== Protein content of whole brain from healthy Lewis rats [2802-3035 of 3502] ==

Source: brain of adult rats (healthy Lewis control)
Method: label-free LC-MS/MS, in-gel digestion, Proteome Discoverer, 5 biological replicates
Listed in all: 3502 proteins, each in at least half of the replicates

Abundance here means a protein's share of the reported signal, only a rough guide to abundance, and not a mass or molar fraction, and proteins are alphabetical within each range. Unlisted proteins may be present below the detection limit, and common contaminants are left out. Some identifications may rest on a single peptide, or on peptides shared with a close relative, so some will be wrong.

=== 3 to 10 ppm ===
gamma-2a immunoglobulin heavy chain (AAA91897.1); cytochrome oxidase subunit II (mitochondrion) (AAD15017.1); RGD1304878 protein, partial (AAH89882.1); Igh-6 protein (AAH92586.1); Cox15 protein (AAI01930.1); HDAC2 protein, partial (AAI61939.1); Gprc5b protein, partial (AAI66986.1); phosphatase, orphan 1 (AAI69002.1); Aarsd1; Abcd3; neuroprotective protein 9, partial (ABY47885.1); Calcium release-activated calcium modulator 1 (ACD02426.1); Ace; Acsl4; Acsl6; Afm; Ago2; Agrn; Aldh1a2; Aplp2; Avil; B2m; casein kinase1 epsilon-2 (BAB32922.1).
Bcas1; Complement inhibitory factor H (CAC67513.1); Cacng8; Cand2; Cdc42ep1; Clvs1; Cnnm2; Commd5; Coq8a; Crabp1; Dcn; Dnajb11; Dnajc3; Dnajc8; EDL77999.1; EDL81684.1; tropomyosin 1, alpha, isoform CRA_d (EDL84234.1); rCG41948, isoform CRA_a (EDL87732.1); lectin, mannose-binding 2-like (predicted), isoform CRA_b (EDL99276.1); threonyl-tRNA synthetase-like 2, isoform CRA_a (EDM08408.1); EDM09458.1; copper chaperone for superoxide dismutase, isoform CRA_b (EDM12426.1); rCG59879, isoform CRA_b (EDM15679.1).
Eif3g; Eipr1; Enpp5; Exoc2; Exoc5; Fkbp1b; Gk; Gmpr; Gnl1; Gpsm1; Grik2; Gys1; Hexa; Hmgb2; Ilk; Kifbp; Lin7b; Lrpap1; Lrrc8a; Map1a; Mark1; Mdh1; Msmo1.
Myh6; Myo1e; Nagk; Ndufaf4; Necab1; Necab2; Nherf2; protein flightless-1 homolog (NP_001008280.1); protein NipSnap homolog 3A (NP_001009422.1); Importin subunit alpha-7 (NP_001015029.2); CCA tRNA nucleotidyltransferase 1, mitochondrial (NP_001019432.1); anaphase-promoting complex subunit 2 (NP_001094002.1); Stromal membrane-associated protein 2 (NP_001094139.1); Long-chain fatty acid transport protein 4 (NP_001094176.1); Metastasis-associated protein MTA2 (NP_001094210.1); charged multivesicular body protein 6 (NP_001099326.1); Myosin light chain kinase, smooth muscle (NP_001099344.2); Glucosamine-6-phosphate isomerase 2 (NP_001099475.1); manganese-transporting ATPase 13A1 (NP_001099549.2); Signal recognition particle 19 kDa protein (NP_001099627.1); ER membrane protein complex subunit 4 (NP_001099965.1); Ras-related GTP-binding protein D (NP_001100111.1); Serine/threonine-protein phosphatase 6 regulatory subunit 2 (NP_001100259.1).
RING-box protein 2 (NP_001100318.1); Sperm-associated antigen 7 (NP_001100486.1); SWI/SNF-related matrix-associated actin-dependent regulator of chromatin subfamily A member 5 (NP_001100889.1); striatin-4 isoform 1 (NP_001100950.2); seizure 6-like protein 2 precursor (NP_001101020.1); Reticulon-4-interacting protein 1, mitochondrial (NP_001101114.1); E3 ubiquitin-protein ligase HECW2 (NP_001101688.1); Coiled-coil domain-containing protein 25 (NP_001101852.1); U2 small nuclear ribonucleoprotein B'' (NP_001102062.1); NADH dehydrogenase [ubiquinone] 1 beta subcomplex subunit 2, mitochondrial (NP_001102094.2); Loss of heterozygosity 12 chromosomal region 1 protein (NP_001102120.1); 39S ribosomal protein L50, mitochondrial (NP_001102135.1); Protein PBDC1 (NP_001102288.1); alpha-galactosidase A (NP_001102290.2); Glutaryl-CoA dehydrogenase, mitochondrial (NP_001102366.1); Ras-related protein Rab-33B (NP_001102414.1); Adenylate kinase isoenzyme 5 (NP_001102421.1); Signal recognition particle 9 kDa protein (NP_001119567.1); cullin-4A (NP_001120773.1); Synaptotagmin-like protein 3 (NP_001121032.1); Beta-1-syntrophin (NP_001124014.1); RNA binding protein fox-1 homolog 3 (NP_001127970.1); mitochondrial import inner membrane translocase subunit TIM14 (NP_001128112.1).
Proline dehydrogenase 1, mitochondrial (NP_001129250.2); WD repeat and FYVE domain-containing protein 3 (NP_001164022.2); Signal recognition particle subunit SRP72 (NP_001164072.1); Trafficking protein particle complex subunit 10 (NP_001166999.1); Signal peptidase complex subunit 3 (NP_001178002.1); rho GTPase-activating protein 21 (NP_001178622.1); Ring finger protein 11 (NP_001258153.1); WD repeat-containing protein 82 (NP_001258235.1); acyl-coenzyme A thioesterase 11 (NP_001258312.1); Proline-rich transmembrane protein 3 precursor (NP_001296392.1); Phospholipase DDHD2 (NP_001305345.1); succinate-semialdehyde dehydrogenase, mitochondrial precursor (NP_074042.1); T-cell immunomodulatory protein precursor (NP_598241.2); Nrxn2; Nsg1; Nubp2; Numb; Olfm1; Ostc; Pdk1; Pex14; Pf4; Pgrmc2.
Pik3c3; Poglut1; Ppp1r2; Ppp2r5b; Prnp; Ptpmt1; Ptprs; Rasa3; Rasgrf2; Rpl37a; S1pr5; Scamp4; Sel1l; Serpinb1a; Snap23; Sorl1; Tenm2; Tmed7; Triqk; Trmt10c; Txndc9; Txnrd2; Vac14.
coiled-coil domain-containing protein 6 isoform X1 (XP_001077030.1); E3 ubiquitin-protein ligase HECTD3 isoform X2 (XP_003754128.1); isobutyryl-CoA dehydrogenase, mitochondrial isoform X2 (XP_003754442.1); centrosomal protein of 170 kDa isoform X2 (XP_006221636.1); cx9C motif-containing protein 4 (XP_006222560.1); capping protein, Arp2/3 and myosin-I linker protein 2 isoform X1 (XP_006222773.1); T-lymphoma invasion and metastasis-inducing protein 2 isoform X1 (XP_006222963.1); FSD1-like protein isoform X1 (XP_006225362.1); phosphofurin acidic cluster sorting protein 2 isoform X1 (XP_006225951.1); peptidyl-prolyl cis-trans isomerase NIMA-interacting 4 isoform X1 (XP_006227443.1); utrophin isoform X1 (XP_006227699.1); UPF0235 protein C15orf40 homolog isoform X1 (XP_006229491.1); peroxisomal N(1)-acetyl-spermine/spermidine oxidase isoform X1 (XP_006230586.3); transmembrane protein 132A isoform X1 (XP_006231103.1); eukaryotic translation initiation factor 2A isoform X1 (XP_006232450.1); alcohol dehydrogenase 6 isoform X1 (XP_006233434.1); endophilin-B2 isoform X7 (XP_006233884.1); ras-related protein Rab-22A isoform X2 (XP_006235767.1); neurabin-1 isoform X1 (XP_006236119.1); cold-inducible RNA-binding protein isoform X1 (XP_006241074.1); ubiquitin carboxyl-terminal hydrolase 15 isoform X1 (XP_006241493.1); nuclear receptor-binding protein 2 isoform X1 (XP_006241947.1); evolutionarily conserved signaling intermediate in Toll pathway, mitochondrial isoform X1 (XP_006242698.1).
tubulin-specific chaperone cofactor E-like protein isoform X1 (XP_006242921.1); cAMP-regulated phosphoprotein 19 isoform X1 (XP_006243472.1); protein CDV3 homolog isoform X3 (XP_006243721.1); UBX domain-containing protein 6 isoform X1 (XP_006244396.3); mitochondrial uncoupling protein 4 isoform X1 (XP_006244672.1); bone morphogenetic protein receptor type-2 isoform X1 (XP_006245013.1); large neutral amino acids transporter small subunit 4 isoform X1 (XP_006246955.1); BUB3-interacting and GLEBS motif-containing protein ZNF207 isoform X1 (XP_006247063.1); dnaJ homolog subfamily C member 7 isoform X1 (XP_006247373.1); kelch-like protein 22 isoform X1 (XP_006248761.1); N-acetylserotonin O-methyltransferase-like protein isoform X1 (XP_006249063.1); neurosecretory protein VGF isoform X1 (XP_006249199.1); RILP-like protein 1 isoform X1 (XP_006249356.1); seizure 6-like protein isoform X1 (XP_006249602.1); dihydropyrimidinase-related protein 1 isoform X1 (XP_006251146.1); ras-related protein Rab-24 isoform X1 (XP_006253694.1); serpin B9 isoform X1 (XP_006253934.1); helicase SKI2W isoform X1 (XP_006255985.1); sushi domain-containing protein 2 isoform X1 (XP_006256400.1); tyrosine-protein kinase Fyn isoform X2 (XP_006256584.1); RNA-binding protein 3 isoform X2 (XP_006256757.1); brain mitochondrial carrier protein 1 isoform X1 (XP_006257593.1); pyridine nucleotide-disulfide oxidoreductase domain-containing protein 2 isoform X1 (XP_008758646.1).
nuclear pore complex protein Nup205 isoform X1 (XP_008761017.1); protein AMBP isoform X1 (XP_008761981.1); rho GTPase-activating protein 5 isoform X1 (XP_008762878.1); partner of Y14 and mago isoform X1 (XP_008763254.1); cytoskeleton-associated protein 4 isoform X1 (XP_008763467.1); uncharacterized protein RGD1563578 isoform X4 (XP_008764589.1); 40S ribosomal protein S27-like (XP_008765393.1); apoptosis-inducing factor 3 isoform X1 (XP_008767097.1); aromatic-L-amino-acid decarboxylase isoform X1 (XP_008768473.1); granzyme N isoform X1 (XP_008768918.1); small nuclear ribonucleoprotein Sm D1 isoform X1 (XP_008770165.1); intersectin-2 isoform X6 (XP_008774421.1); transmembrane protein 9B isoform X1 (XP_017444476.1); TD and POZ domain-containing protein 3-like (XP_017446914.1); rootletin isoform X1 (XP_017448904.1); protein OSCP1 isoform X1 (XP_017448997.1); nuclear receptor-binding protein isoform X1 (XP_017449829.1); serine/threonine-protein phosphatase 2A 56 kDa regulatory subunit gamma isoform isoform X1 (XP_017449867.1); focal adhesion kinase 1 isoform X1 (XP_017450167.1); coatomer subunit zeta-1 isoform X1 (XP_017450392.1); calcium-binding mitochondrial carrier protein SCaMC-3 isoform X1 (XP_017451808.1); diacylglycerol kinase delta isoform X1 (XP_017452339.1); retinoid-inducible serine carboxypeptidase isoform X1 (XP_017452440.1).
alpha-adducin isoform X1 (XP_017454553.1); ras-related protein Rab-37 isoform X1 (XP_017459667.1); 2-oxoglutarate dehydrogenase, mitochondrial isoform X3 (XP_017460321.1); 60S ribosomal protein L30-like (XP_344179.2).